## Glycine cleavage system P protein (NCU02475), Neurospora crassa

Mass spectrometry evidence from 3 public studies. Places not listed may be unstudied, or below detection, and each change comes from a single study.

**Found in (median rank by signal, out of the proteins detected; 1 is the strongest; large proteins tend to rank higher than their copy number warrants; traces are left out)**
- cultured cells	rank 260 of 3200 (2 studies, 240 to 290)
- mycelium	rank 1000 of 3600 (1 study)
- conidia	rank 1200 of 3600 (1 study)